## Proteins near TurboID-tagged IRF9 in human MRC-5/hTERT fibroblasts after 20 min of IFN-α2

Human lung fibroblasts immortalised with hTERT and expressing IRF9 fused to TurboID were treated with IFN-α2 for 20 min, with biotin present for the last 15 min. IRF9 is the DNA-binding partner of STAT1 and STAT2 in the ISGF3 complex, which activates interferon-stimulated genes. Streptavidin-enriched biotinylated proteins were compared with those from a TurboID-GFP control line treated the same way.

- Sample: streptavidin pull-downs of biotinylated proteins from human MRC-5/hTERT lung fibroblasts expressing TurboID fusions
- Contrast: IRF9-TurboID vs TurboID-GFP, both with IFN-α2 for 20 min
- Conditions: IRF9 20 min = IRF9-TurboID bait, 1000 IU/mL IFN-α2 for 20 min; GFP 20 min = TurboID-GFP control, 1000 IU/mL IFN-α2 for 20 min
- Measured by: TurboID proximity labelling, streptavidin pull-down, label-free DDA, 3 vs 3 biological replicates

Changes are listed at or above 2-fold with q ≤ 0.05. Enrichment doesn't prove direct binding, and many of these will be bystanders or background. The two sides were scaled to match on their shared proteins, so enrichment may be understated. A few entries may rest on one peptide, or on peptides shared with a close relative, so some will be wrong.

Of 1706 proteins tested, 326 were enriched.

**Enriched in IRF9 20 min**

| gene name | protein | factor | q |
| --- | --- | --- | --- |
| ARHGAP10 | Rho GTPase-activating protein 10 | 89-fold | 0.006 |
| PRPF18 | Pre-mRNA-splicing factor 18 | 56-fold | 0.04 |
| NIPBL | Nipped-B-like protein | 56-fold | 0.003 |
| EP400 | E1A-binding protein p400 | 53-fold | 0.005 |
| NCOR2 | Nuclear receptor corepressor 2 | 30-fold | 0.02 |
| SP100 | Nuclear autoantigen Sp-100 | 26-fold | 0.007 |
| SUPT16H | FACT complex subunit SPT16 | 25-fold | 0.02 |
| FOSL2 | Fos-related antigen 2 | 20-fold | 0.003 |
| CUX1 | Homeobox protein cut-like 1 | 19-fold | 0.02 |
| CDC5L | Cell division cycle 5-like protein | 19-fold | 0.02 |
| ZC3H4 | Zinc finger CCCH domain-containing protein 4 | 17-fold | 0.04 |
| ATRX | Transcriptional regulator ATRX | 17-fold | 0.008 |
| IPO8 | Importin-8 | 16-fold | 0.004 |
| PSME3 | Proteasome activator complex subunit 3 | 15-fold | 0.03 |
| TASOR2 | Protein TASOR 2 | 14-fold | 0.02 |
| NFIC | Nuclear factor 1 C-type | 13-fold | 0.003 |
| MGA | MAX gene-associated protein | 13-fold | 0.02 |
| PRPF31 | U4/U6 small nuclear ribonucleoprotein Prp31 | 12-fold | 0.02 |
| RPA1 | Replication protein A 70 kDa DNA-binding subunit | 12-fold | 0.01 |
| PRP4K | Serine/threonine-protein kinase PRP4 homolog | 12-fold | 0.02 |
| POLR2B | DNA-directed RNA polymerase II subunit RPB2 | 12-fold | 0.03 |
| ZC3H11A | Zinc finger CCCH domain-containing protein 11A | 12-fold | 0.02 |
| PARP1 | Poly [ADP-ribose] polymerase 1 | 11-fold | 0.02 |
| DNTTIP2 | Deoxynucleotidyltransferase terminal-interacting protein 2 | 11-fold | 0.01 |
| PHF3 | PHD finger protein 3 | 11-fold | 0.01 |
| ELOA | Elongin-A | 11-fold | 0.004 |
| PIP4K2B | Phosphatidylinositol 5-phosphate 4-kinase type-2 beta | 11-fold | 0.02 |
| GTF2F2 | General transcription factor IIF subunit 2 | 11-fold | 0.007 |
| AFF4 | AF4/FMR2 family member 4 | 10-fold | 0.01 |
| NELFE | Negative elongation factor E | 10-fold | 0.02 |
| GTF2A1 | Transcription initiation factor IIA subunit 1 | 9.9-fold | 0.05 |
| MACROH2A1 | Core histone macro-H2A.1 | 9.7-fold | 0.03 |
| NFIL3 | Nuclear factor interleukin-3-regulated protein | 9.5-fold | 0.01 |
| ALDH1B1 | Aldehyde dehydrogenase X, mitochondrial | 9.4-fold | 0.004 |
| MCCC1 | Methylcrotonoyl-CoA carboxylase subunit alpha, mitochondrial | 9.3-fold | 0.006 |
| UTP14A | U3 small nucleolar RNA-associated protein 14 homolog A | 9.3-fold | 0.03 |
| ARID5B | AT-rich interactive domain-containing protein 5B | 9.2-fold | 0.007 |
| SNRNP200 | U5 small nuclear ribonucleoprotein 200 kDa helicase | 8.7-fold | 0.02 |
| CBX3 | Chromobox protein homolog 3 | 8.7-fold | 0.02 |
| WDR1 | WD repeat-containing protein 1 | 8.5-fold | 0.01 |
| GAPDH | Glyceraldehyde-3-phosphate dehydrogenase | 8.5-fold | 0.001 |
| CCAR1 | Cell division cycle and apoptosis regulator protein 1 | 8.5-fold | 0.01 |
| ZNF280D | Zinc finger protein 280D | 8.3-fold | 0.01 |
| ACIN1 | Apoptotic chromatin condensation inducer in the nucleus | 8.1-fold | 0.007 |
| STAT2 | Signal transducer and activator of transcription 2 | 8.1-fold | 0.001 |
| ZNF384 | Zinc finger protein 384 | 7.7-fold | 0.007 |
| RTF1 | RNA polymerase-associated protein RTF1 homolog | 7.7-fold | 0.05 |
| EIF4E2 | Eukaryotic translation initiation factor 4E type 2 | 7.6-fold | 0.003 |
| RRAS2 | Ras-related protein R-Ras2 | 7.6-fold | 0.03 |
| ZFR | Zinc finger RNA-binding protein | 7.6-fold | 0.02 |
| PPP1R10 | Serine/threonine-protein phosphatase 1 regulatory subunit 10 | 7.5-fold | 0.005 |
| GLYR1 | Cytokine-like nuclear factor N-PAC | 7.4-fold | 0.03 |
| JUNB | Transcription factor JunB | 7.3-fold | 0.02 |
| POM121C | Nuclear envelope pore membrane protein POM 121C | 7.3-fold | 0.02 |
| CTR9 | RNA polymerase-associated protein CTR9 homolog | 7.3-fold | 0.03 |
| MTA2 | Metastasis-associated protein MTA2 | 7.2-fold | 0.004 |
| NFIX | Nuclear factor 1 X-type | 7.2-fold | 0.006 |
| ZMYM4 | Zinc finger MYM-type protein 4 | 6.9-fold | 0.03 |
| NUMA1 | Nuclear mitotic apparatus protein 1 | 6.8-fold | 0.005 |
| TCOF1 | Treacle protein | 6.7-fold | 0.007 |
| MAMLD1 | Mastermind-like domain-containing protein 1 | 6.6-fold | 0.02 |
| BOD1L1 | Biorientation of chromosomes in cell division protein 1-like 1 | 6.4-fold | 0.008 |
| NAB1 | NGFI-A-binding protein 1 | 6.3-fold | 0.009 |
| SLC7A5 | Large neutral amino acids transporter small subunit 1 | 6.2-fold | 0.03 |
| BCL9L | B-cell CLL/lymphoma 9-like protein | 6-fold | 0.02 |
| CDKN1B | Cyclin-dependent kinase inhibitor 1B | 5.9-fold | 0.02 |
| ZNF281 | Zinc finger protein 281 | 5.9-fold | 0.007 |
| COL1A1 | Collagen alpha-1(I) chain | 5.7-fold | 0.03 |
| PC | Pyruvate carboxylase, mitochondrial | 5.6-fold | 0.003 |
| SMARCA1 | SWI/SNF-related matrix-associated actin-dependent regulator of chromatin subfamily A member 1 | 5.5-fold | 0.02 |
| PCYT1A | Choline-phosphate cytidylyltransferase A | 5.4-fold | 0.01 |
| TGM2 | Protein-glutamine gamma-glutamyltransferase 2 | 5.4-fold | 0.007 |
| SSR4 | Translocon-associated protein subunit delta | 5.3-fold | 0.009 |
| TOP2B | DNA topoisomerase 2-beta | 5.2-fold | 0.03 |
| TCEAL3 | Transcription elongation factor A protein-like 3 | 5.2-fold | 0.02 |
| CCAR2 | Cell cycle and apoptosis regulator protein 2 | 5.1-fold | 0.004 |
| PRPF6 | Pre-mRNA-processing factor 6 | 5.1-fold | 0.04 |
| HDGF | Hepatoma-derived growth factor | 5.1-fold | 0.03 |
| ZMAT2 | Zinc finger matrin-type protein 2 | 5.1-fold | 0.02 |
| U2SURP | U2 snRNP-associated SURP motif-containing protein | 5-fold | 0.003 |
| GMEB2 | Glucocorticoid modulatory element-binding protein 2 | 4.9-fold | 0.03 |
| ACACA | Acetyl-CoA carboxylase 1 | 4.8-fold | 0.03 |
| ZFP91 | E3 ubiquitin-protein ligase ZFP91 | 4.8-fold | 0.01 |
| AHCTF1 | Protein ELYS | 4.7-fold | 0.02 |
| NPM1 | Nucleophosmin | 4.7-fold | 0.05 |
| XRN2 | 5'-3' exoribonuclease 2 | 4.7-fold | 0.02 |
| PRPF8 | Pre-mRNA-processing-splicing factor 8 | 4.6-fold | 0.01 |
| NSRP1 | Nuclear speckle splicing regulatory protein 1 | 4.6-fold | 0.03 |
| RPL19 | Large ribosomal subunit protein eL19 | 4.6-fold | 0.03 |
| GIGYF2 | GRB10-interacting GYF protein 2 | 4.6-fold | 0.007 |
| LTBP1 | Latent-transforming growth factor beta-binding protein 1 | 4.5-fold | 0.03 |
| TNC | Tenascin | 4.5-fold | 0.02 |
| POGZ | Pogo transposable element with ZNF domain | 4.5-fold | 0.01 |
| KPNA3 | Importin subunit alpha-4 | 4.4-fold | 0.003 |
| GATAD2B | Transcriptional repressor p66-beta | 4.4-fold | 0.05 |
| NOP58 | Nucleolar protein 58 | 4.4-fold | 0.02 |
| RBM17 | Splicing factor 45 | 4.4-fold | 0.003 |
| SNRPD3 | Small nuclear ribonucleoprotein Sm D3 | 4.4-fold | 0.02 |
| NCOR1 | Nuclear receptor corepressor 1 | 4.4-fold | 0.01 |
| DHX15 | ATP-dependent RNA helicase DHX15 | 4.2-fold | 0.02 |
| TLK2 | Serine/threonine-protein kinase tousled-like 2 | 4.2-fold | 0.02 |
| SUMO1 | Small ubiquitin-related modifier 1 | 4.2-fold | 0.02 |
| JUND | Transcription factor JunD | 4.2-fold | 0.005 |
| H4C1 | Histone H4 | 4.1-fold | 0.003 |
| BRD4 | Bromodomain-containing protein 4 | 4.1-fold | 0.009 |
| DIDO1 | Death-inducer obliterator 1 | 4.1-fold | 0.007 |
| NOP56 | Nucleolar protein 56 | 4-fold | 0.02 |
| SRRM2 | Serine/arginine repetitive matrix protein 2 | 4-fold | 0.007 |
| SHTN1 | Shootin-1 | 4-fold | 0.01 |
| ZNF148 | Zinc finger protein 148 | 4-fold | 0.007 |
| CHERP | Calcium homeostasis endoplasmic reticulum protein | 4-fold | 0.02 |
| RBM10 | RNA-binding protein 10 | 4-fold | 0.05 |
| HDAC2 | Histone deacetylase 2 | 4-fold | 0.01 |
| NCL | Nucleolin | 3.9-fold | 0.007 |
| PRPF3 | U4/U6 small nuclear ribonucleoprotein Prp3 | 3.8-fold | 0.05 |
| CFDP1 | Craniofacial development protein 1 | 3.8-fold | 0.03 |
| WDR70 | WD repeat-containing protein 70 | 3.8-fold | 0.01 |
| BUD13 | BUD13 homolog | 3.7-fold | 0.01 |
| CHD4 | Chromodomain-helicase-DNA-binding protein 4 | 3.6-fold | 0.005 |
| RBMX2 | RNA-binding motif protein, X-linked 2 | 3.6-fold | 0.007 |
| DECR1 | 2,4-dienoyl-CoA reductase [(3E)-enoyl-CoA-producing], mitochondrial | 3.6-fold | 0.02 |
| ZNF638 | Zinc finger protein 638 | 3.6-fold | 0.01 |
| SMAP | Small acidic protein | 3.6-fold | 0.03 |
| ADNP | Activity-dependent neuroprotector homeobox protein | 3.5-fold | 0.009 |
| SART3 | Spliceosome associated factor 3, U4/U6 recycling protein | 3.4-fold | 0.007 |
| SON | Protein SON | 3.4-fold | 0.01 |
| HCFC1 | Host cell factor 1 | 3.3-fold | 0.01 |
| FIP1L1 | Pre-mRNA 3'-end-processing factor FIP1 | 3.3-fold | 0.01 |
| RPRD2 | Regulation of nuclear pre-mRNA domain-containing protein 2 | 3.3-fold | 0.007 |
| GTF2I | General transcription factor II-I | 3.2-fold | 0.03 |
| SNW1 | SNW domain-containing protein 1 | 3.2-fold | 0.02 |
| SART1 | U4/U6.U5 tri-snRNP-associated protein 1 | 3.2-fold | 0.01 |
| PTPN13 | Tyrosine-protein phosphatase non-receptor type 13 | 3.1-fold | 0.03 |
| GTF2A2 | Transcription initiation factor IIA subunit 2 | 3.1-fold | 0.01 |
| THRAP3 | Thyroid hormone receptor-associated protein 3 | 3-fold | 0.02 |
| RECQL | ATP-dependent DNA helicase Q1 | 3-fold | 0.01 |
| TBC1D31 | TBC1 domain family member 31 | 3-fold | 0.03 |
| SUMO2 | Small ubiquitin-related modifier 2 | 2.9-fold | 0.01 |
| SF3B1 | Splicing factor 3B subunit 1 | 2.9-fold | 0.007 |
| DDX46 | Probable ATP-dependent RNA helicase DDX46 | 2.9-fold | 0.008 |
| MRE11 | Double-strand break repair protein MRE11 | 2.9-fold | 0.02 |
| LDHA | L-lactate dehydrogenase A chain | 2.8-fold | 0.02 |
| SUB1 | Activated RNA polymerase II transcriptional coactivator p15 | 2.8-fold | 0.05 |
| TMPO | Lamina-associated polypeptide 2, isoforms beta/gamma | 2.8-fold | 0.007 |
| YLPM1 | YLP motif-containing protein 1 | 2.8-fold | 0.05 |
| SUGP2 | SURP and G-patch domain-containing protein 2 | 2.8-fold | 0.02 |
| PSME3IP1 | PSME3-interacting protein | 2.7-fold | 0.02 |
| GPATCH1 | G patch domain-containing protein 1 | 2.7-fold | 0.01 |
| IK | Protein Red | 2.7-fold | 0.03 |
| PCNP | PEST proteolytic signal-containing nuclear protein | 2.7-fold | 0.03 |
| SNRPD2 | Small nuclear ribonucleoprotein Sm D2 | 2.6-fold | 0.01 |
| PRPS1 | Ribose-phosphate pyrophosphokinase 1 | 2.6-fold | 0.01 |
| KDM3B | Lysine-specific demethylase 3B | 2.6-fold | 0.02 |
| IARS1 | Isoleucine--tRNA ligase, cytoplasmic | 2.6-fold | 0.03 |
| JMJD1C | Probable JmjC domain-containing histone demethylation protein 2C | 2.6-fold | 0.05 |
| CHAMP1 | Chromosome alignment-maintaining phosphoprotein 1 | 2.6-fold | 0.02 |
| RPL29 | Large ribosomal subunit protein eL29 | 2.6-fold | 0.01 |
| POP4 | Ribonuclease P protein subunit p29 | 2.5-fold | 0.04 |
| BCLAF1 | Bcl-2-associated transcription factor 1 | 2.5-fold | 0.03 |
| SYMPK | Symplekin | 2.5-fold | 0.008 |
| YAP1 | Transcriptional coactivator YAP1 | 2.4-fold | 0.02 |
| SF3B2 | Splicing factor 3B subunit 2 | 2.4-fold | 0.02 |
| RBM25 | RNA-binding protein 25 | 2.3-fold | 0.02 |
| FBL | rRNA 2'-O-methyltransferase fibrillarin | 2.3-fold | 0.03 |
| SMARCD3 | SWI/SNF-related matrix-associated actin-dependent regulator of chromatin subfamily D member 3 | 2.3-fold | 0.009 |
| SNRPD1 | Small nuclear ribonucleoprotein Sm D1 | 2.3-fold | 0.04 |
| RSL1D1 | Ribosomal L1 domain-containing protein 1 | 2.2-fold | 0.04 |
| CTPS1 | CTP synthase 1 | 2.2-fold | 0.04 |
| HNRNPUL1 | Heterogeneous nuclear ribonucleoprotein U-like protein 1 | 2.1-fold | 0.05 |
| HNRNPU | Heterogeneous nuclear ribonucleoprotein U | 2.1-fold | 0.02 |
| SAFB | Scaffold attachment factor B1 | 2.1-fold | 0.03 |
| TRIM28 | Transcription intermediary factor 1-beta | 2.1-fold | 0.03 |
| ANKRD17 | Ankyrin repeat domain-containing protein 17 | 2.1-fold | 0.03 |
| NUP153 | Nuclear pore complex protein Nup153 | 2-fold | 0.02 |

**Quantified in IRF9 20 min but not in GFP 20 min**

| gene | protein name | replicates detected |
| --- | --- | --- |
| IRF9 | Interferon regulatory factor 9 | 3/3 |
| SMARCC2 | SWI/SNF complex subunit SMARCC2 | 3/3 |
| ACTL6A | Actin-like protein 6A | 3/3 |
| ZNF516 | Zinc finger protein 516 | 3/3 |
| MKI67 | Proliferation marker protein Ki-67 | 3/3 |
| BPTF | Nucleosome-remodeling factor subunit BPTF | 3/3 |
| PRR12 | Proline-rich protein 12 | 3/3 |
| SPEN | Msx2-interacting protein | 3/3 |
| MIDEAS | Mitotic deacetylase-associated SANT domain protein | 3/3 |
| BNC2 | Zinc finger protein basonuclin-2 | 3/3 |
| H2AC18 | Histone H2A type 2-A | 3/3 |
| SBNO1 | Protein strawberry notch homolog 1 | 3/3 |
| GPS2 | G protein pathway suppressor 2 | 3/3 |
| ZNF629 | Zinc finger protein 629 | 3/3 |
| PAF1 | RNA polymerase II-associated factor 1 homolog | 3/3 |
| TBL1XR1 | F-box-like/WD repeat-containing protein TBL1XR1 | 3/3 |
| ZNF318 | Zinc finger protein 318 | 3/3 |
| BACC1 | BPTF-associated chromatin complex component 1 | 3/3 |
| CCNT1 | Cyclin-T1 | 3/3 |
| UBR5 | E3 ubiquitin-protein ligase UBR5 | 3/3 |
| KMT2A | Histone-lysine N-methyltransferase 2A | 3/3 |
| MCM3AP | Germinal-center associated nuclear protein | 3/3 |
| CIC | Protein capicua homolog | 3/3 |
| FOXK1 | Forkhead box protein K1 | 3/3 |
| PPIL1 | Peptidyl-prolyl cis-trans isomerase-like 1 | 3/3 |
| EMSY | BRCA2-interacting transcriptional repressor EMSY | 3/3 |
| MBD2 | Methyl-CpG-binding domain protein 2 | 3/3 |
| RSF1 | Remodeling and spacing factor 1 | 3/3 |
| ISY1 | Pre-mRNA-splicing factor ISY1 homolog | 3/3 |
| MTA1 | Metastasis-associated protein MTA1 | 3/3 |
| EHMT1 | Histone-lysine N-methyltransferase EHMT1 | 3/3 |
| HMGA1 | High mobility group protein HMG-I/HMG-Y | 3/3 |
| RAI1 | Retinoic acid-induced protein 1 | 3/3 |
| WIZ | Protein Wiz | 3/3 |
| SETD2 | Histone-lysine N-methyltransferase SETD2 | 3/3 |
| HMGA2 | High mobility group protein HMGI-C | 3/3 |
| MSH3 | DNA mismatch repair protein Msh3 | 3/3 |
| GPATCH8 | G patch domain-containing protein 8 | 3/3 |
| WAPL | Wings apart-like protein homolog | 3/3 |
| VPS39 | Vam6/Vps39-like protein | 3/3 |
| DKC1 | H/ACA ribonucleoprotein complex subunit DKC1 | 3/3 |
| NBN | Nibrin | 3/3 |
| CHD6 | Chromodomain-helicase-DNA-binding protein 6 | 3/3 |
| KNOP1 | Lysine-rich nucleolar protein 1 | 3/3 |
| ZNF618 | Zinc finger protein 618 | 3/3 |
| DMAP1 | DNA methyltransferase 1-associated protein 1 | 3/3 |
| BAZ1B | Tyrosine-protein kinase BAZ1B | 3/3 |
| CENPC | Centromere protein C | 3/3 |
| SSRP1 | FACT complex subunit SSRP1 | 3/3 |
| ARL6IP4 | ADP-ribosylation factor-like protein 6-interacting protein 4 | 3/3 |
| RNF169 | E3 ubiquitin-protein ligase RNF169 | 3/3 |
| LIG3 | DNA ligase 3 | 3/3 |
| GATAD2A | Transcriptional repressor p66-alpha | 3/3 |
| INTS12 | Integrator complex subunit 12 | 3/3 |
| ERCC6 | Chimeric ERCC6-PGBD3 protein | 3/3 |
| LEMD3 | Inner nuclear membrane protein Man1 | 3/3 |
| GTF3C1 | General transcription factor 3C polypeptide 1 | 3/3 |
| SCAF11 | Protein SCAF11 | 3/3 |
| ARID2 | AT-rich interactive domain-containing protein 2 | 3/3 |
| WRNIP1 | ATPase WRNIP1 | 3/3 |
| RBM19 | Probable RNA-binding protein 19 | 3/3 |
| MFAP1 | Microfibrillar-associated protein 1 | 3/3 |
| NFRKB | Nuclear factor related to kappa-B-binding protein | 3/3 |
| TRIM33 | E3 ubiquitin-protein ligase TRIM33 | 3/3 |
| SURF6 | Surfeit locus protein 6 | 3/3 |
| PHF14 | PHD finger protein 14 | 3/3 |
| LEO1 | RNA polymerase-associated protein LEO1 | 3/3 |
| ATF2 | Cyclic AMP-dependent transcription factor ATF-2 | 3/3 |
| ZNF521 | Zinc finger protein 521 | 3/3 |
| SMC1A | Structural maintenance of chromosomes protein 1A | 3/3 |
| HDGFL2 | Hepatoma-derived growth factor-related protein 2 | 3/3 |
| ZHX3 | Zinc fingers and homeoboxes protein 3 | 3/3 |
| RBBP4 | Histone-binding protein RBBP4 | 3/3 |
| ANKRD11 | Ankyrin repeat domain-containing protein 11 | 3/3 |
| NACC1 | Nucleus accumbens-associated protein 1 | 3/3 |
| NSD1 | Histone-lysine N-methyltransferase, H3 lysine-36 specific | 3/3 |
| XPC | DNA repair protein complementing XP-C cells | 3/3 |
| ATF7IP | Activating transcription factor 7-interacting protein 1 | 3/3 |
| ZNF280C | Zinc finger protein 280C | 3/3 |
| HIC1 | Hypermethylated in cancer 1 protein | 3/3 |
| ZEB1 | Zinc finger E-box-binding homeobox 1 | 3/3 |
| ASXL2 | Putative Polycomb group protein ASXL2 | 3/3 |
| HIVEP1 | Zinc finger protein 40 | 3/3 |
| CABIN1 | Calcineurin-binding protein cabin-1 | 3/3 |
| CREBBP | CREB-binding protein | 3/3 |
| C1orf52 | UPF0690 protein C1orf52 | 3/3 |
| PBRM1 | Protein polybromo-1 | 3/3 |
| L3MBTL3 | Lethal(3)malignant brain tumor-like protein 3 | 3/3 |
| UBN1 | Ubinuclein-1 | 3/3 |
| ZMYND8 | MYND-type zinc finger-containing chromatin reader ZMYND8 | 3/3 |
| GTF2E1 | General transcription factor IIE subunit 1 | 3/3 |
| FOXP1 | Forkhead box protein P1 | 3/3 |
| ZBTB33 | Transcriptional regulator Kaiso | 3/3 |
| PDCD4 | Programmed cell death protein 4 | 3/3 |
| DNTTIP1 | Deoxynucleotidyltransferase terminal-interacting protein 1 | 3/3 |
| TRRAP | Transformation/transcription domain-associated protein | 3/3 |
| BAZ2B | Bromodomain adjacent to zinc finger domain protein 2B | 3/3 |
| TAF6 | Transcription initiation factor TFIID subunit 6 | 3/3 |
| DDX18 | ATP-dependent RNA helicase DDX18 | 3/3 |
| SETX | Probable helicase senataxin | 3/3 |
| SIN3A | Paired amphipathic helix protein Sin3a | 3/3 |
| CSNK2B | Casein kinase II subunit beta | 3/3 |
| TAF4 | Transcription initiation factor TFIID subunit 4 | 3/3 |
| ZNF703 | Zinc finger protein 703 | 3/3 |
| VGLL4 | Transcription cofactor vestigial-like protein 4 | 3/3 |
| TAF5L | TAF5-like RNA polymerase II p300/CBP-associated factor-associated factor 65 kDa subunit 5L | 3/3 |
| RSBN1L | Lysine-specific demethylase RSBN1L | 3/3 |
| UBTF | Nucleolar transcription factor 1 | 3/3 |
| VEZF1 | Vascular endothelial zinc finger 1 | 3/3 |
| SETDB1 | Histone-lysine N-methyltransferase SETDB1 | 3/3 |
| ARID1B | AT-rich interactive domain-containing protein 1B | 3/3 |
| ATXN1 | Ataxin-1 | 3/3 |
| PPM1G | Protein phosphatase 1G | 3/3 |
| RCOR3 | REST corepressor 3 | 3/3 |
| ARID4B | AT-rich interactive domain-containing protein 4B | 3/3 |
| HTATSF1 | 17S U2 SnRNP complex component HTATSF1 | 3/3 |
| NOL6 | Nucleolar protein 6 | 3/3 |
| HMCES | Abasic site processing protein HMCES | 3/3 |
| YY1 | Transcriptional repressor protein YY1 | 3/3 |
| FNBP4 | Formin-binding protein 4 | 3/3 |
| ZFHX3 | Zinc finger homeobox protein 3 | 3/3 |
| SMARCE1 | SWI/SNF-related matrix-associated actin-dependent regulator of chromatin subfamily E member 1 | 3/3 |
| WDHD1 | WD repeat and HMG-box DNA-binding protein 1 | 3/3 |
| TAF6L | TAF6-like RNA polymerase II p300/CBP-associated factor-associated factor 65 kDa subunit 6L | 3/3 |
| MEF2D | Myocyte-specific enhancer factor 2D | 3/3 |
| SENP6 | Sentrin-specific protease 6 | 3/3 |
| TRIR | Telomerase RNA component interacting RNase | 3/3 |
| TEX10 | Testis-expressed protein 10 | 3/3 |
| IWS1 | Protein IWS1 homolog | 3/3 |
| PCGF6 | Polycomb group RING finger protein 6 | 3/3 |
| MRPS9 | Small ribosomal subunit protein uS9m | 3/3 |
| LRWD1 | Leucine-rich repeat and WD repeat-containing protein 1 | 3/3 |
| HMGXB4 | HMG domain-containing protein 4 | 3/3 |
| MPHOSPH10 | U3 small nucleolar ribonucleoprotein protein MPP10 | 3/3 |
| SSB | Lupus La protein | 3/3 |
| CCDC174 | Coiled-coil domain-containing protein 174 | 3/3 |
| EXOSC9 | Exosome complex component RRP45 | 3/3 |
| ZC3HC1 | Zinc finger C3HC-type protein 1 | 3/3 |
| BTAF1 | TATA-binding protein-associated factor 172 | 3/3 |
| GPALPP1 | GPALPP motifs-containing protein 1 | 3/3 |
| NCOA6 | Nuclear receptor coactivator 6 | 3/3 |
| MRPS24 | Small ribosomal subunit protein uS3m | 3/3 |
| GPX4 | Phospholipid hydroperoxide glutathione peroxidase GPX4 | 3/3 |
| JDP2 | Jun dimerization protein 2 | 3/3 |
| RRP1B | Ribosomal RNA processing protein 1 homolog B | 3/3 |
| ESS2 | Splicing factor ESS-2 homolog | 3/3 |
| BEND3 | BEN domain-containing protein 3 | 3/3 |
| RP9 | Retinitis pigmentosa 9 protein | 3/3 |
| ZNF608 | Zinc finger protein 608 | 3/3 |
| STAG1 | Cohesin subunit SA-1 | 3/3 |
| RREB1 | Ras-responsive element-binding protein 1 | 3/3 |
| ZCCHC8 | Zinc finger CCHC domain-containing protein 8 | 3/3 |

The enriched proteins are largely transcription and chromatin factors, including RNA polymerase II subunit POLR2B, GTF2F2, GTF2E1, SUPT16H, NIPBL, EP400 and the SWI/SNF components SMARCC2 and ACTL6A. SP100 and the corepressor NCOR2 are also prominent. The nuclear location of the bait, compared with a diffusely localised GFP control, favours nuclear proteins in general.